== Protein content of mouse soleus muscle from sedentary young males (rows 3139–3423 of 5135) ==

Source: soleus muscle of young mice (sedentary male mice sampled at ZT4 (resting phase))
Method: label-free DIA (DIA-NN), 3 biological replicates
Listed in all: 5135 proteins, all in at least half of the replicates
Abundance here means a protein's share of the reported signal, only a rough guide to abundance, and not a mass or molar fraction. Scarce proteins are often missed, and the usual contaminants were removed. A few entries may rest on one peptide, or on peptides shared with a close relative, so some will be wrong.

Vac14, Protein VAC14 homolog; 6 ppm
Fbxo6, F-box only protein 6; 6 ppm
Ap1s2, AP-1 complex subunit sigma-2; 6 ppm
Mrpl47, Large ribosomal subunit protein uL29m; 6 ppm
Trim25, E3 ubiquitin/ISG15 ligase TRIM25; 5.9 ppm
Ache, Acetylcholinesterase; 5.9 ppm
Git2, ARF GTPase-activating protein GIT2; 5.9 ppm
Dnajc3, DnaJ homolog subfamily C member 3; 5.9 ppm
Ppie, Peptidyl-prolyl cis-trans isomerase E; 5.9 ppm
Chmp1a, Charged multivesicular body protein 1a; 5.9 ppm
Tmem126b, Complex I assembly factor TMEM126B, mitochondrial; 5.9 ppm
Smc1a, Structural maintenance of chromosomes protein 1A; 5.9 ppm
Minpp1, Multiple inositol polyphosphate phosphatase 1; 5.9 ppm
Vps13a, Intermembrane lipid transfer protein VPS13A; 5.9 ppm
Mrpl34, Large ribosomal subunit protein bL34m; 5.9 ppm
Macroh2a2, Core histone macro-H2A.2; 5.9 ppm
Tgfb1i1, Transforming growth factor beta-1-induced transcript 1 protein; 5.9 ppm
Afdn, Afadin; 5.9 ppm
Syngr1, Synaptogyrin-1; 5.9 ppm
Nbas, Neuroblastoma amplified sequence; 5.9 ppm
Xrcc5, X-ray repair cross-complementing protein 5; 5.9 ppm
Haghl, Hydroxyacylglutathione hydrolase-like protein; 5.9 ppm
Wdr45b, WD repeat domain phosphoinositide-interacting protein 3; 5.9 ppm
Azgp1, Zinc-alpha-2-glycoprotein; 5.9 ppm
Rilp, Rab-interacting lysosomal protein; 5.9 ppm
Wbp2, WW domain-binding protein 2; 5.9 ppm
Znf207, BUB3-interacting and GLEBS motif-containing protein ZNF207; 5.8 ppm
Aars2, Alanine--tRNA ligase, mitochondrial; 5.8 ppm
Rbm14, RNA-binding protein 14; 5.8 ppm
Naa20, N-alpha-acetyltransferase 20; 5.8 ppm
Cnp, 2',3'-cyclic-nucleotide 3'-phosphodiesterase; 5.8 ppm
Lclat1, Lysocardiolipin acyltransferase 1; 5.8 ppm
Mrps12, Small ribosomal subunit protein uS12m; 5.8 ppm
Rbm39, RNA-binding protein 39; 5.8 ppm
Ctf1, Cardiotrophin-1; 5.8 ppm
Polr2d, DNA-directed RNA polymerase II subunit RPB4; 5.8 ppm
Stx8, Syntaxin-8; 5.8 ppm
Slc27a4, Long-chain fatty acid transport protein 4; 5.8 ppm
Commd3, COMM domain-containing protein 3; 5.8 ppm
Gmppa, Mannose-1-phosphate guanylyltransferase regulatory subunit alpha; 5.8 ppm
Herc1, HECT-type E3 ubiquitin transferase; 5.8 ppm
Pacs1, Phosphofurin acidic cluster sorting protein 1; 5.8 ppm
Mul1, Mitochondrial ubiquitin ligase activator of NFKB 1; 5.8 ppm
Trip11, Thyroid hormone receptor interactor 11; 5.8 ppm
Pkn2, Serine/threonine-protein kinase N2; 5.8 ppm
Ripor1, Rho family-interacting cell polarization regulator 1; 5.7 ppm
Vwf, von Willebrand factor; 5.7 ppm
Gbp2, Guanylate-binding protein 2; 5.7 ppm
Ltbp1, Latent-transforming growth factor beta-binding protein 1; 5.7 ppm
Nfkb1, Nuclear factor NF-kappa-B p105 subunit; 5.7 ppm
Ssc5d, Soluble scavenger receptor cysteine-rich domain-containing protein SSC5D; 5.7 ppm
Tmem201, Transmembrane protein 201; 5.7 ppm
Cebpzos, Protein CEBPZOS; 5.7 ppm
Kdm1a, Lysine-specific histone demethylase 1A; 5.7 ppm
Fndc1, Fibronectin type III domain-containing protein 1; 5.7 ppm
Rbp4, Retinol-binding protein 4; 5.7 ppm
Gns, N-acetylglucosamine-6-sulfatase; 5.7 ppm
Scamp2, Secretory carrier-associated membrane protein 2; 5.7 ppm
Slfn5, Schlafen family member 5; 5.7 ppm
Mcts2, Malignant T-cell-amplified sequence 2; 5.7 ppm
Wars2, Tryptophan--tRNA ligase, mitochondrial; 5.7 ppm
Gstt2, Glutathione S-transferase theta-2; 5.7 ppm
Cdc34, Ubiquitin-conjugating enzyme E2 R1; 5.7 ppm
Trappc5, Trafficking protein particle complex subunit 5; 5.6 ppm
Gatc, Glutamyl-tRNA(Gln) amidotransferase subunit C, mitochondrial; 5.6 ppm
Aldh1l2, Mitochondrial 10-formyltetrahydrofolate dehydrogenase; 5.6 ppm
Nudt12, NAD-capped RNA hydrolase NUDT12; 5.6 ppm
Dnajc25, DnaJ homolog subfamily C member 25; 5.6 ppm
Nit1, Deaminated glutathione amidase; 5.6 ppm
Snx18, Sorting nexin; 5.6 ppm
Pigk, GPI-anchor transamidase; 5.6 ppm
Prkaa1, 5'-AMP-activated protein kinase catalytic subunit alpha-1; 5.6 ppm
Gclm, Glutamate--cysteine ligase regulatory subunit; 5.6 ppm
Ass1, Argininosuccinate synthase; 5.6 ppm
Rptor, Regulatory-associated protein of mTOR; 5.6 ppm
Tbce, Tubulin-specific chaperone E; 5.6 ppm
Cdk5rap3, CDK5 regulatory subunit-associated protein 3; 5.6 ppm
Sumo1, Small ubiquitin-related modifier 1; 5.6 ppm
Rnase4, Ribonuclease 4; 5.6 ppm
Rwdd4, RWD domain-containing protein 4; 5.6 ppm
Timm22, Mitochondrial import inner membrane translocase subunit Tim22; 5.6 ppm
Cyp27a1, Sterol 26-hydroxylase, mitochondrial; 5.6 ppm
Arfgef2, Brefeldin A-inhibited guanine nucleotide-exchange protein 2; 5.6 ppm
Alkbh7, Alpha-ketoglutarate-dependent dioxygenase alkB homolog 7, mitochondrial; 5.6 ppm
Cox14, Cytochrome c oxidase assembly protein COX14; 5.6 ppm
Arhgef6, Rho guanine nucleotide exchange factor 6; 5.6 ppm
Aak1, AP2-associated protein kinase 1; 5.5 ppm
Phf5a, PHD finger-like domain-containing protein 5A; 5.5 ppm
Abca8b, ABC-type organic anion transporter ABCA8B; 5.5 ppm
Eepd1, Endonuclease/exonuclease/phosphatase family domain-containing protein 1; 5.5 ppm
G6pdx, Glucose-6-phosphate 1-dehydrogenase X; 5.5 ppm
Rigi, Antiviral innate immune response receptor RIG-I; 5.5 ppm
Tha1, L-threonine aldolase; 5.5 ppm
Odr4, Protein odr-4 homolog; 5.5 ppm
Q6ZQL9, cDNA fis, clone TRACH3022910, highly similar to Mus musculus interferon-g induced GTPase (Gtpi-pending); 5.5 ppm
Acot7, Cytosolic acyl coenzyme A thioester hydrolase; 5.5 ppm
Tcerg1, Transcription elongation regulator 1; 5.5 ppm
Trappc12, Trafficking protein particle complex subunit 12; 5.5 ppm
Acsl3, Fatty acid CoA ligase Acsl3; 5.5 ppm
Prpf3, U4/U6 small nuclear ribonucleoprotein Prp3; 5.5 ppm
Npc2, NPC intracellular cholesterol transporter 2; 5.5 ppm
Emc9, ER membrane protein complex subunit 9; 5.5 ppm
Psmg2, Proteasome assembly chaperone 2; 5.5 ppm
Stt3b, Dolichyl-diphosphooligosaccharide--protein glycosyltransferase subunit STT3B; 5.5 ppm
Tnpo3, Transportin-3; 5.5 ppm
Slc37a4, Solute carrier family 37 (glucose-6-phosphate transporter), member 4; 5.5 ppm
Mocs3, Adenylyltransferase and sulfurtransferase MOCS3; 5.5 ppm
Ankhd1, Ankyrin repeat and KH domain containing 1; 5.5 ppm
Uqcc3, Ubiquinol-cytochrome-c reductase complex assembly factor 3; 5.5 ppm
Sparc, SPARC; 5.5 ppm
Ppbp, Chemokine subfamily B Cys-X-Cys; 5.5 ppm
Pdcd10, Programmed cell death protein 10; 5.5 ppm
Snrpn, Small nuclear ribonucleoprotein-associated protein; 5.5 ppm
Mup1, Major urinary protein 1; 5.5 ppm
Popdc2, Popeye domain-containing protein 2; 5.5 ppm
Sbf1, Myotubularin-related protein 5; 5.5 ppm
Nup155, Nuclear pore complex protein Nup155; 5.4 ppm
Vamp8, Vesicle-associated membrane protein 8; 5.4 ppm
Scyl2, SCY1-like protein 2; 5.4 ppm
Clec16a, Protein CLEC16A; 5.4 ppm
Nup54, Nuclear pore complex protein Nup54; 5.4 ppm
Commd2, COMM domain-containing protein 2; 5.4 ppm
Agt, Angiotensinogen; 5.4 ppm
Ctu2, Cytoplasmic tRNA 2-thiolation protein 2; 5.4 ppm
Scfd2, Sec1 family domain-containing protein 2; 5.4 ppm
Myorg, Myogenesis-regulating glycosidase; 5.4 ppm
Prnp, Major prion protein; 5.4 ppm
Jagn1, Protein jagunal homolog 1; 5.4 ppm
Chkb, Choline/ethanolamine kinase; 5.4 ppm
Meak7, MTOR-associated protein MEAK7; 5.4 ppm
Pbdc1, Protein PBDC1; 5.4 ppm
Dctn6, Dynactin subunit 6; 5.4 ppm
Spcs3, Signal peptidase complex subunit 3; 5.4 ppm
Taf15, TAF15 RNA polymerase II, TATA box binding protein (TBP)-associated factor; 5.4 ppm
Rpe, Ribulose-phosphate 3-epimerase; 5.4 ppm
Chchd6, MICOS complex subunit Mic25; 5.4 ppm
Eps15l1, Epidermal growth factor receptor substrate 15-like 1; 5.4 ppm
Otulin, Ubiquitin thioesterase otulin; 5.4 ppm
Bak1, Bcl-2 homologous antagonist/killer; 5.4 ppm
Mapda, N6-Methyl-AMP deaminase; 5.4 ppm
Rae1, mRNA export factor; 5.4 ppm
Strip1, Striatin-interacting protein 1; 5.4 ppm
Rapgef1, CRK SH3-binding GNRP; 5.4 ppm
Dynlt1, Dynein light chain Tctex-type 1; 5.4 ppm
Ddi2, Protein DDI1 homolog 2; 5.4 ppm
Pald1, Paladin; 5.3 ppm
Vps39, Vam6/Vps39-like protein; 5.3 ppm
Echdc2, Enoyl-CoA hydratase domain-containing protein 2, mitochondrial; 5.3 ppm
Spcs2, Signal peptidase complex subunit 2; 5.3 ppm
Srrm1, Serine/arginine repetitive matrix protein 1; 5.3 ppm
Exog, Nuclease EXOG, mitochondrial; 5.3 ppm
Phlda3, Pleckstrin homology-like domain family A member 3; 5.3 ppm
Fam234a, Protein FAM234A; 5.3 ppm
Tm9sf4, Transmembrane 9 superfamily member 4; 5.3 ppm
Cpsf7, Cleavage and polyadenylation specificity factor subunit 7; 5.3 ppm
Arhgef7, Rho guanine nucleotide exchange factor 7; 5.3 ppm
Emc4, ER membrane protein complex subunit 4; 5.3 ppm
Cdc42ep1, Cdc42 effector protein 1; 5.3 ppm
Nhej1, Non-homologous end-joining factor 1; 5.3 ppm
Slc25a51, Mitochondrial nicotinamide adenine dinucleotide transporter SLC25A51; 5.3 ppm
Dhx29, ATP-dependent RNA helicase DHX29; 5.3 ppm
Ipo4, Importin-4; 5.3 ppm
Tfb1m, Dimethyladenosine transferase 1, mitochondrial; 5.3 ppm
Ublcp1, Ubiquitin-like domain-containing CTD phosphatase 1; 5.3 ppm
Trmu, Mitochondrial tRNA-specific 2-thiouridylase 1; 5.3 ppm
Parl, Presenilin-associated rhomboid-like protein, mitochondrial; 5.3 ppm
Ttc7b, Tetratricopeptide repeat protein 7B; 5.3 ppm
Ppox, Protoporphyrinogen oxidase; 5.3 ppm
Tcea1, Transcription elongation factor A protein 1; 5.3 ppm
Sub1, Activated RNA polymerase II transcriptional coactivator p15; 5.3 ppm
Acbd3, Golgi resident protein GCP60; 5.3 ppm
Larp4b, La-related protein 4B; 5.3 ppm
Asb16, Ankyrin repeat and SOCS box protein 16; 5.3 ppm
Gid8, Glucose-induced degradation protein 8 homolog; 5.3 ppm
Ccpg1, Cell cycle progression 1; 5.3 ppm
Col5a3, Collagen type V alpha 3 chain; 5.3 ppm
Slc25a19, Mitochondrial thiamine pyrophosphate carrier; 5.2 ppm
Ak5, Adenylate kinase isoenzyme 5; 5.2 ppm
Bpnt2, Golgi-resident adenosine 3',5'-bisphosphate 3'-phosphatase; 5.2 ppm
Them4, Acyl-coenzyme A thioesterase THEM4; 5.2 ppm
Myg1, MYG1 exonuclease; 5.2 ppm
Srp14, Signal recognition particle 14 kDa protein; 5.2 ppm
Rab22a, Ras-related protein Rab-22A; 5.2 ppm
Asap2, Arf-GAP with SH3 domain, ANK repeat and PH domain-containing protein 2; 5.2 ppm
Shmt1, Serine hydroxymethyltransferase, cytosolic; 5.2 ppm
Eif2b5, Translation initiation factor eIF2B subunit epsilon; 5.2 ppm
Sgpl1, Sphingosine-1-phosphate lyase 1; 5.2 ppm
Nup160, Nuclear pore complex protein Nup160; 5.2 ppm
Man2b1, Lysosomal alpha-mannosidase; 5.2 ppm
Snw1, SNW domain-containing protein 1; 5.2 ppm
Fbln1, Fibulin-1; 5.2 ppm
Ado, 2-aminoethanethiol dioxygenase; 5.2 ppm
Xpo7, Exportin-7; 5.2 ppm
Osbpl11, Oxysterol-binding protein-related protein 11; 5.2 ppm
Dennd4c, DENN domain-containing protein 4C; 5.2 ppm
Gbp7, Guanylate-binding protein 7; 5.2 ppm
Skic3, Superkiller complex protein 3; 5.2 ppm
Mogs, Mannosyl-oligosaccharide glucosidase; 5.2 ppm
Il1rap, Interleukin-1 receptor accessory protein; 5.2 ppm
Mrpl20, Large ribosomal subunit protein bL20m; 5.2 ppm
Nr3c1, Glucocorticoid receptor; 5.2 ppm
Pcbd2, 4a-hydroxytetrahydrobiopterin dehydratase; 5.1 ppm
Pex14, Peroxisomal membrane protein PEX14; 5.1 ppm
Nos3, Nitric oxide synthase 3; 5.1 ppm
Rangap1, Ran GTPase-activating protein 1; 5.1 ppm
Exoc6, Exocyst complex component 6; 5.1 ppm
Kank3, KN motif and ankyrin repeat domain-containing protein 3; 5.1 ppm
Snx6, Sorting nexin-6; 5.1 ppm
Txnip, Thioredoxin-interacting protein; 5.1 ppm
Chad, Chondroadherin; 5.1 ppm
C8a, Complement component C8 alpha chain; 5.1 ppm
Cobll1, Cobl-like 1; 5.1 ppm
Snapin, SNARE-associated protein Snapin; 5.1 ppm
Slc25a24, Mitochondrial adenyl nucleotide antiporter SLC25A24; 5.1 ppm
Csad, Cysteine sulfinic acid decarboxylase; 5.1 ppm
Isca1, Iron-sulfur cluster assembly 1 homolog, mitochondrial; 5.1 ppm
Lmod1, Leiomodin-1; 5.1 ppm
Ttc19, Tetratricopeptide repeat protein 19, mitochondrial; 5.1 ppm
Lgals9, Galectin-9; 5.1 ppm
Vps50, Syndetin; 5.1 ppm
Mpdu1, Mannose-P-dolichol utilization defect 1 protein; 5 ppm
Atp2c1, Calcium-transporting ATPase; 5 ppm
Stradb, STE20-related kinase adapter protein beta; 5 ppm
H2-K1, H-2 class I histocompatibility antigen, K-B alpha chain; 5 ppm
Smyd5, Protein-lysine N-trimethyltransferase SMYD5; 5 ppm
Prpsap2, Phosphoribosyl pyrophosphate synthase-associated protein 2; 5 ppm
Gmpr2, GMP reductase 2; 5 ppm
Cdc5l, Cell division cycle 5-like protein; 5 ppm
Cth, Cystathionine gamma-lyase; 5 ppm
Ganc, Glucosidase, alpha; neutral C; 5 ppm
Stk38l, Serine/threonine-protein kinase 38-like; 5 ppm
Chchd4, Mitochondrial intermembrane space import and assembly protein 40; 5 ppm
Fuom, Fucose mutarotase; 5 ppm
Prpsap1, Phosphoribosyl pyrophosphate synthase-associated protein 1; 5 ppm
Skic8, Superkiller complex protein 8; 5 ppm
Tor1b, Torsin-1B; 5 ppm
Heatr3, HEAT repeat-containing protein 3; 5 ppm
Snx9, Sorting nexin-9; 5 ppm
Mmrn2, Multimerin-2; 4.9 ppm
Sf3a2, Splicing factor 3A subunit 2; 4.9 ppm
Arhgef10l, Rho guanine nucleotide exchange factor 10-like protein; 4.9 ppm
Tprkb, EKC/KEOPS complex subunit Tprkb; 4.9 ppm
Creg1, Protein CREG1; 4.9 ppm
Psip1, PC4 and SFRS1-interacting protein; 4.9 ppm
Lmf2, Lipase maturation factor 2; 4.9 ppm
Clint1, Clathrin interactor 1; 4.9 ppm
Sf3a3, Splicing factor 3A subunit 3; 4.9 ppm
Rragd, Ras-related GTP-binding protein D; 4.9 ppm
Ppp1cc, Serine/threonine-protein phosphatase; 4.9 ppm
mKIAA1381, Conserved oligomeric Golgi complex subunit 1; 4.9 ppm
Reep6, Receptor expression-enhancing protein 6; 4.9 ppm
Magt1, Dolichyl-diphosphooligosaccharide--protein glycosyltransferase subunit MAGT1; 4.9 ppm
Trappc8, Trafficking protein particle complex 8; 4.9 ppm
Lin7c, Protein lin-7 homolog C; 4.9 ppm
Gpaa1, GPI-anchor transamidase component GPAA1; 4.9 ppm
Ctsf, Cathepsin F; 4.9 ppm
Mettl26, Methyltransferase-like 26; 4.9 ppm
Tsc1, Hamartin; 4.9 ppm
Rapsn, 43 kDa receptor-associated protein of the synapse; 4.9 ppm
Arhgap24, Rho GTPase-activating protein 24; 4.9 ppm
Abcg2, Broad substrate specificity ATP-binding cassette transporter ABCG2; 4.9 ppm
Dlg1, Disks large homolog 1; 4.9 ppm
Ppp1r14b, Protein phosphatase 1 regulatory subunit 14B; 4.9 ppm
Rangrf, Ran guanine nucleotide release factor; 4.8 ppm
Sephs2, Selenide, water dikinase 2; 4.8 ppm
Casp3, Caspase-3; 4.8 ppm
Akr1b8, Aldose reductase-related protein 2; 4.8 ppm
Nudt19, Acyl-coenzyme A diphosphatase NUDT19; 4.8 ppm
Pde4dip, Phosphodiesterase 4D interacting protein (myomegalin); 4.8 ppm
Rex1bd, Required for excision 1-B domain-containing protein; 4.8 ppm
Pde4d, 3',5'-cyclic-AMP phosphodiesterase 4D; 4.8 ppm
Plcb3, 1-phosphatidylinositol 4,5-bisphosphate phosphodiesterase beta-3; 4.8 ppm
Yif1b, Protein YIF1B; 4.8 ppm
Ssu72, RNA polymerase II subunit A C-terminal domain phosphatase SSU72; 4.8 ppm
Puf60, Poly(U)-binding-splicing factor PUF60; 4.8 ppm
Pfkl, ATP-dependent 6-phosphofructokinase, liver type; 4.8 ppm
Map1b, Microtubule-associated protein 1B; 4.8 ppm
Cog6, Conserved oligomeric Golgi complex subunit 6; 4.8 ppm
Sf3a1, Splicing factor 3A subunit 1; 4.8 ppm
Ddx46, Probable ATP-dependent RNA helicase DDX46; 4.8 ppm
Sae1, SUMO-activating enzyme subunit 1; 4.8 ppm
Hsbp1, Heat shock factor-binding protein 1; 4.8 ppm
Amdhd2, N-acetylglucosamine-6-phosphate deacetylase; 4.8 ppm
Gfpt1, Glutamine--fructose-6-phosphate aminotransferase [isomerizing] 1; 4.8 ppm
Pkn1, Serine/threonine-protein kinase N1; 4.8 ppm